## WASF1 (Wiskott-Aldrich syndrome protein family member) in Macaca mulatta

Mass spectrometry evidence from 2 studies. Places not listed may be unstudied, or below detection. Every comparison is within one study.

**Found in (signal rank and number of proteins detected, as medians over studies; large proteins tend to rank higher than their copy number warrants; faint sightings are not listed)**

hippocampus; #540 of 5800 (1 study)
frontal pole; #650 of 6000 (1 study)
supramarginal gyrus; #660 of 6200 (1 study)
superior temporal gyrus; #720 of 6000 (1 study)
dorsolateral prefrontal cortex; #620 of 1100 (1 study)
hypothalamus; #1500 of 6100 (1 study)
entorhinal cortex; #890 of 1300 (1 study)
pituitary gland; #4100 of 7200 (1 study)